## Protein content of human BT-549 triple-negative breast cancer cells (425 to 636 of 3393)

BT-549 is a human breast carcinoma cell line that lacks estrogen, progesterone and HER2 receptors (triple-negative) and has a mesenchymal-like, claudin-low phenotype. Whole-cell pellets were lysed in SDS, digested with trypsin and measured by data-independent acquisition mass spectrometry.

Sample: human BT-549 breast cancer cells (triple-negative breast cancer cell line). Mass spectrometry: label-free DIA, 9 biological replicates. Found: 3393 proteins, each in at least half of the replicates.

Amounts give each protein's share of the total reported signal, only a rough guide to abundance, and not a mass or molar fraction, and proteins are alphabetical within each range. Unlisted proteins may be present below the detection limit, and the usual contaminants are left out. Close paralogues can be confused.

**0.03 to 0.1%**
ACO2 (Aconitate hydratase, mitochondrial)
ACTR2 (Actin-related protein 2)
ALDH18A1 (Delta-1-pyrroline-5-carboxylate synthase)
ALDOC (Fructose-bisphosphate aldolase C)
APEX1 (DNA repair nuclease/redox regulator APEX1)
ARHGDIA (Rho GDP-dissociation inhibitor 1)
ARPC3 (Actin-related protein 2/3 complex subunit 3)
ATAD3A (ATPase family AAA domain-containing protein 3A)
ATP1A1 (Sodium/potassium-transporting ATPase subunit alpha-1)
ATP2B4 (Plasma membrane calcium-transporting ATPase 4)
CAND1 (Cullin-associated NEDD8-dissociated protein 1)
CAPG (Macrophage-capping protein)
CAPNS1 (Calpain small subunit 1)
CAPZA1 (F-actin-capping protein subunit alpha-1)
CCT7 (T-complex protein 1 subunit eta)
CDC40 (Pre-mRNA-processing factor 17)
CKAP4 (Cytoskeleton-associated protein 4)
CNN2 (Calponin-2)
CNPY2 (Protein canopy homolog 2)
COL1A1 (Collagen alpha-1(I) chain)
COLGALT1 (Procollagen galactosyltransferase 1)
CORO1C (Coronin-1C)
COX4I1 (Cytochrome c oxidase subunit 4 isoform 1, mitochondrial)
CTSL (Procathepsin L)
CYCS (Cytochrome c)
DBI (Acyl-CoA-binding protein)
DBN1 (Drebrin)
DHCR7 (7-dehydrocholesterol reductase)
DLD (Dihydrolipoyl dehydrogenase, mitochondrial)
DNAJB11 (DnaJ homolog subfamily B member 11)
DPM3 (Dolichol-phosphate mannosyltransferase subunit 3)
EHD2 (EH domain-containing protein 2)
EIF2S1 (Eukaryotic translation initiation factor 2 subunit 1)
EIF2S2 (Eukaryotic translation initiation factor 2 subunit 2)
EIF2S3 (Eukaryotic translation initiation factor 2 subunit 3)
EIF4G1 (Eukaryotic translation initiation factor 4 gamma 1)
EIF4H (Eukaryotic translation initiation factor 4H)
EML4 (Echinoderm microtubule-associated protein-like 4)
FABP5 (Fatty acid-binding protein 5)
FASN (Fatty acid synthase)
FKBP10 (Peptidyl-prolyl cis-trans isomerase FKBP10)
FKBP2 (Peptidyl-prolyl cis-trans isomerase FKBP2)
FKBP4 (Peptidyl-prolyl cis-trans isomerase FKBP4)
GLO1 (Lactoylglutathione lyase)
GNA13 (Guanine nucleotide-binding protein subunit alpha-13)
GSTO1 (Glutathione S-transferase omega-1)
GTF2I (General transcription factor II-I)
HMGB2 (High mobility group protein B2)
HMGN2 (Non-histone chromosomal protein HMG-17)
HP1BP3 (Heterochromatin protein 1-binding protein 3)
HSPA2 (Heat shock-related 70 kDa protein 2)
HUWE1 (E3 ubiquitin-protein ligase HUWE1)
IDH1 (Isocitrate dehydrogenase [NADP] cytoplasmic)
ILF3 (Interleukin enhancer-binding factor 3)
INA (Alpha-internexin)
IPO5 (Importin-5)
ISG15 (Ubiquitin-like protein ISG15)
ITGB6 (Integrin beta-6)
LARS1 (Leucine--tRNA ligase, cytoplasmic)
LRRC59 (Leucine-rich repeat-containing protein 59)
MAP4 (Microtubule-associated protein 4)
MDH1 (Malate dehydrogenase, cytoplasmic)
MTDH (Protein LYRIC)
NACA (Nascent polypeptide-associated complex subunit alpha, muscle-specific form)
NACAD (NAC-alpha domain-containing protein 1)
NAP1L1 (Nucleosome assembly protein 1-like 1)
NARS1 (Asparagine--tRNA ligase, cytoplasmic)
NEDD8 (Ubiquitin-like protein NEDD8)
NIPSNAP2 (Protein NipSnap homolog 2)
NUTF2 (Nuclear transport factor 2)
P3H1 (Prolyl 3-hydroxylase 1)
PAFAH1B3 (Platelet-activating factor acetylhydrolase IB subunit alpha1)
PARP1 (Poly [ADP-ribose] polymerase 1)
PDHB (Pyruvate dehydrogenase E1 component subunit beta, mitochondrial)
PDLIM1 (PDZ and LIM domain protein 1)
PDLIM5 (PDZ and LIM domain protein 5)
PHB1 (Prohibitin 1)
PHB2 (Prohibitin-2)
PLD3 (5'-3' exonuclease PLD3)
PLIN3 (Perilipin-3)
PMM2 (Phosphomannomutase 2)
PRKAR1A (cAMP-dependent protein kinase type I-alpha regulatory subunit)
PSAT1 (Phosphoserine aminotransferase)
PSMA1 (Proteasome subunit alpha type-1)
PSMA5 (Proteasome subunit alpha type-5)
PSMA7 (Proteasome subunit alpha type-7)
PSMB1 (Proteasome subunit beta type-1)
PSMB4 (Proteasome subunit beta type-4)
PSMB6 (Proteasome subunit beta type-6)
PSMD8 (26S proteasome non-ATPase regulatory subunit 8)
PSME1 (Proteasome activator complex subunit 1)
PSME2 (Proteasome activator complex subunit 2)
RAB11B (Ras-related protein Rab-11B)
RAB14 (Ras-related protein Rab-14)
RAB18 (Ras-related protein Rab-18)
RAB1A (Ras-related protein Rab-1A)
RARS1 (Arginine--tRNA ligase, cytoplasmic)
RBM14 (RNA-binding protein 14)
RBM3 (RNA-binding protein 3)
RBM39 (RNA-binding protein 39)
RCN3 (Reticulocalbin-3)
RPA1 (Replication protein A 70 kDa DNA-binding subunit)
RPL21 (Large ribosomal subunit protein eL21)
RPL37A (Large ribosomal subunit protein eL43)
RPL9 (Large ribosomal subunit protein uL6)
RPS17 (Small ribosomal subunit protein eS17)
RPS29 (Small ribosomal subunit protein uS14)
RUVBL1 (RuvB-like 1)
RUVBL2 (RuvB-like 2)
SAR1A (Small COPII coat GTPase SAR1A)
SARNP (SAP domain-containing ribonucleoprotein)
SCARB2 (Lysosome membrane protein 2)
SEC61A1 (Protein transport protein Sec61 subunit alpha isoform 1)
SEC61B (Protein transport protein Sec61 subunit beta)
SLC1A5 (Neutral amino acid transporter B(0))
SLC25A13 (Electrogenic aspartate/glutamate antiporter SLC25A13, mitochondrial)
SLC7A1 (High affinity cationic amino acid transporter 1)
SNRPB (Small nuclear ribonucleoprotein-associated proteins B and B')
SNRPC (U1 small nuclear ribonucleoprotein C)
SNRPD3 (Small nuclear ribonucleoprotein Sm D3)
SRP72 (Signal recognition particle subunit SRP72)
SSR4 (Translocon-associated protein subunit delta)
TBCB (Tubulin-folding cofactor B)
TCOF1 (Treacle protein)
TFRC (Transferrin receptor protein 1)
TGFB1I1 (Transforming growth factor beta-1-induced transcript 1 protein)
THY1 (Thy-1 membrane glycoprotein)
TMEM109 (Voltage-gated monoatomic cation channel TMEM109)
TMEM43 (Transmembrane protein 43)
TMPO (Lamina-associated polypeptide 2, isoform alpha)
TPM1 (Tropomyosin alpha-1 chain)
TRIM28 (Transcription intermediary factor 1-beta)
U2AF2 (Splicing factor U2AF 65 kDa subunit)
UBE2D3 (Ubiquitin-conjugating enzyme E2 D3)
UBE2V2 (Ubiquitin-conjugating enzyme E2 variant 2)
VAPA (Vesicle-associated membrane protein-associated protein A)
VBP1 (Prefoldin subunit 3)
VDAC2 (Non-selective voltage-gated ion channel VDAC2)
VDAC3 (Non-selective voltage-gated ion channel VDAC3)
VPS4B (Vacuolar protein sorting-associated protein 4B)
XRCC5 (X-ray repair cross-complementing protein 5)
YARS1 (Tyrosine--tRNA ligase, cytoplasmic)

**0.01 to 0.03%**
ADK (Adenosine kinase)
ALCAM (CD166 antigen)
ANP32A (Acidic leucine-rich nuclear phosphoprotein 32 family member A)
ARHGEF2 (Rho guanine nucleotide exchange factor 2)
ARPC4 (Actin-related protein 2/3 complex subunit 4)
ASPH (Aspartyl/asparaginyl beta-hydroxylase)
CAPN2 (Calpain-2 catalytic subunit)
CAST (Calpastatin)
CCAR2 (Cell cycle and apoptosis regulator protein 2)
CD59 (CD59 glycoprotein)
CDC37 (Hsp90 co-chaperone Cdc37)
CHCHD3 (MICOS complex subunit MIC19)
COMT (Catechol O-methyltransferase)
COPA (Coatomer subunit alpha)
DDR2 (Discoidin domain-containing receptor 2)
DDT (D-dopachrome decarboxylase)
DNM2 (Dynamin-2)
DOCK7 (Dedicator of cytokinesis protein 7)
DPM1 (Dolichol-phosphate mannosyltransferase subunit 1)
EPHA2 (Ephrin type-A receptor 2)
ESYT1 (Extended synaptotagmin-1)
EWSR1 (RNA-binding protein EWS)
FDPS (Farnesyl pyrophosphate synthase)
FLNB (Filamin-B)
GDI1 (Rab GDP dissociation inhibitor alpha)
GEMIN5 (Gem-associated protein 5)
GOT2 (Aspartate aminotransferase, mitochondrial)
GRPEL1 (GrpE protein homolog 1, mitochondrial)
H1-2 (Histone H1.2)
IQGAP1 (Ras GTPase-activating-like protein IQGAP1)
LAP3 (Cytosol aminopeptidase)
LMAN2 (Vesicular integral-membrane protein VIP36)
MAPK1 (Mitogen-activated protein kinase 1)
MYBBP1A (Myb-binding protein 1A)
NOP58 (Nucleolar protein 58)
NSFL1C (NSFL1 cofactor p47)
NUCKS1 (Nuclear ubiquitous casein and cyclin-dependent kinase substrate 1)
NUMA1 (Nuclear mitotic apparatus protein 1)
P4HA1 (Prolyl 4-hydroxylase subunit alpha-1)
PAICS (Bifunctional phosphoribosylaminoimidazole carboxylase/phosphoribosylaminoimidazole succinocarboxamide synthetase)
PNN (Pinin)
PPP2CB (Serine/threonine-protein phosphatase 2A catalytic subunit beta isoform)
PRDX3 (Thioredoxin-dependent peroxide reductase, mitochondrial)
PRPS1 (Ribose-phosphate pyrophosphokinase 1)
PYGB (Glycogen phosphorylase, brain form)
PYGL (Glycogen phosphorylase, liver form)
RAB21 (Ras-related protein Rab-21)
RAB27B (Ras-related protein Rab-27B)
RAB3D (Ras-related protein Rab-3D)
RAB6A (Ras-related protein Rab-6A)
RALY (RNA-binding protein Raly)
RASA1 (Ras GTPase-activating protein 1)
RPS24 (Small ribosomal subunit protein eS24)
SCAMP1 (Secretory carrier-associated membrane protein 1)
SHMT2 (Serine hydroxymethyltransferase, mitochondrial)
SND1 (Staphylococcal nuclease domain-containing protein 1)
SP100 (Nuclear autoantigen Sp-100)
SRI (Sorcin)
SRSF7 (Serine/arginine-rich splicing factor 7)
SSB (Lupus La protein)
SUMF2 (Inactive C-alpha-formylglycine-generating enzyme 2)
TARS1 (Threonine--tRNA ligase 1, cytoplasmic)
TPM2 (Tropomyosin beta chain)
TPP2 (Tripeptidyl-peptidase 2)
UBA2 (SUMO-activating enzyme subunit 2)
UNC45A (Protein unc-45 homolog A)
USP9X (Ubiquitin carboxyl-terminal hydrolase 9X)
VAMP7 (Vesicle-associated membrane protein 7)
VKORC1 (Vitamin K epoxide reductase complex subunit 1)
YWHAH (14-3-3 protein eta)